== ZKSCAN1 (Zinc finger with KRAB and SCAN domains 1), Sus scrofa ==

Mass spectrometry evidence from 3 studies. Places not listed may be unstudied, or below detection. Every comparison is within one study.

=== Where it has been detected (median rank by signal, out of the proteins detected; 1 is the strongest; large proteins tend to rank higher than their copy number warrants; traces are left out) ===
- granulosa cells  no. 1000 of 4300 (1 study)
- pancreas  no. 4100 of 6000 (1 study)
- pancreatic ductal organoids  no. 5300 of 8300 (1 study)